Ubiquitination changes in human TMD8 cells after 5 minutes of selective CSK inhibition with 3-IB-PP1

CSK restrains Src-family kinases by phosphorylating their C-terminal tyrosine. Here TMD8 lymphoma cells express an analog-sensitive CSK (T266G) that the bulky inhibitor 3-IB-PP1 can block selectively. Cells received 1 µM 3-IB-PP1 or DMSO for 5 minutes. Ubiquitinated lysines were enriched through the diglycine remnant and quantified by SILAC.

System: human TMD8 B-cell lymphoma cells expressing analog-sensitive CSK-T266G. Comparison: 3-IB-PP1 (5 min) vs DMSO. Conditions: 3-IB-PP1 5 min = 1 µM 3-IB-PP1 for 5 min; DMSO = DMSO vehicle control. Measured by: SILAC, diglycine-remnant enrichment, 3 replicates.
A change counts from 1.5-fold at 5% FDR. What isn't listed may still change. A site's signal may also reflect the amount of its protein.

Of 2051 ubiquitination (GlyGly on lysine) sites tested, 42 were higher and 1 lower in “3-IB-PP1 5 min” than in “DMSO”.

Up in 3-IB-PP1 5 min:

| gene name | residue | protein id | description | fold change |
| --- | --- | --- | --- | --- |
| PSTPIP2 | K299 | Q9H939 | Proline-serine-threonine phosphatase-interacting protein 2 | 20-fold |
| HCK | K124 | P08631 | Tyrosine-protein kinase HCK | 15-fold |
| LYN | K40 | P07948 | Tyrosine-protein kinase Lyn | 9.2-fold |
| HCK | K326 | P08631 | Tyrosine-protein kinase HCK | 8.5-fold |
| LYN | K162 | P07948 | Tyrosine-protein kinase Lyn | 8.1-fold |
| LYN | K278 | P07948 | Tyrosine-protein kinase Lyn | 8-fold |
| HCK | K147 | P08631 | Tyrosine-protein kinase HCK | 7.4-fold |
| LYN | K213 | P07948 | Tyrosine-protein kinase Lyn | 7-fold |
| LYN | K338 | P07948 | Tyrosine-protein kinase Lyn | 6.9-fold |
| EPN2 | K135 | O95208 | Epsin-2 | 6.9-fold |
| LYN | K382 | P07948 | Tyrosine-protein kinase Lyn | 6-fold |
| LYN | K20 | P07948 | Tyrosine-protein kinase Lyn | 5.2-fold |
| HCK | K28 | P08631 | Tyrosine-protein kinase HCK | 4.9-fold |
| LYN | K408 | P07948 | Tyrosine-protein kinase Lyn | 4.9-fold |
| HMGCR | K248 | P04035 | 3-hydroxy-3-methylglutaryl-coenzyme A reductase | 4.5-fold |
| CNP | K87 | P09543 | 2',3'-cyclic-nucleotide 3'-phosphodiesterase | 4-fold |
| INPPL1 | K331 | O15357 | Phosphatidylinositol 3,4,5-trisphosphate 5-phosphatase 2 | 3.6-fold |
| LYN | K332 | P07948 | Tyrosine-protein kinase Lyn | 3.5-fold |
| SLC4A7 | K34 | Q9Y6M7 | Sodium bicarbonate cotransporter 3 | 3.5-fold |
| LYN | K9 | P07948 | Tyrosine-protein kinase Lyn | 3.5-fold |
| HCK | K60 | P08631 | Tyrosine-protein kinase HCK | 3.5-fold |
| INPP5D | K24 | Q92835 | Phosphatidylinositol 3,4,5-trisphosphate 5-phosphatase 1 | 3.2-fold |
| NCL | K333 | P19338 | Nucleolin | 3.1-fold |
| INPP5D | K141 | Q92835 | Phosphatidylinositol 3,4,5-trisphosphate 5-phosphatase 1 | 2.7-fold |
| SIT1 | K147 | Q9Y3P8 | Signaling threshold-regulating transmembrane adapter 1 | 2.6-fold |
| HUWE1 | K4221 | Q7Z6Z7 | E3 ubiquitin-protein ligase HUWE1 | 2.5-fold |
| CD79B | K219 | P40259 | B-cell antigen receptor complex-associated protein beta chain | 2.4-fold |
| RAB35 | K178 | Q15286 | Ras-related protein Rab-35 | 2.3-fold |
| CBL | K521 | P22681 | E3 ubiquitin-protein ligase CBL | 2.3-fold |
| RAB35 | K137 | Q15286 | Ras-related protein Rab-35 | 2.2-fold |
| CD79A | K225 | P11912 | B-cell antigen receptor complex-associated protein alpha chain | 2.2-fold |
| SYK | K151 | P43405 | Tyrosine-protein kinase SYK | 2.2-fold |
| ATP1A1 | K671 | P05023 | Sodium/potassium-transporting ATPase subunit alpha-1 | 2.1-fold |
| PIK3AP1 | K630 | Q6ZUJ8 | Phosphoinositide 3-kinase adapter protein 1 | 2.1-fold |
| EPS15L1 | K664 | Q9UBC2 | Epidermal growth factor receptor substrate 15-like 1 | 2-fold |
| EPHA4 | K587 | P54764 | Ephrin type-A receptor 4 | 1.9-fold |
| BABAM1 | K126 | Q9NWV8 | BRISC and BRCA1-A complex member 1 | 1.8-fold |
| CD19 | K335 | P15391 | B-lymphocyte antigen CD19 | 1.8-fold |
| EPS15L1 | K701 | Q9UBC2 | Epidermal growth factor receptor substrate 15-like 1 | 1.8-fold |
| GAPT | K81 | Q8N292 | Protein GAPT | 1.7-fold |
| SIGLEC10 | K610 | Q96LC7 | Sialic acid-binding Ig-like lectin 10 | 1.7-fold |
| LAT2 | K77 | Q9GZY6 | Linker for activation of T-cells family member 2 | 1.6-fold |

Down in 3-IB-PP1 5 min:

| symbol | residue | protein id | protein | fold change |
| --- | --- | --- | --- | --- |
| ARHGDIB | K33 | P52566 | Rho GDP-dissociation inhibitor 2 | 2.1-fold |

Increases dominate and centre on many lysines of LYN and HCK, along with PSTPIP2. The inositol phosphatases INPP5D (SHIP1) and INPPL1 (SHIP2), the ligase CBL and CD79B also gain ubiquitination, all of which are known parts of B-cell receptor signalling. HMG-CoA reductase and CNP rise as well, which falls outside this theme.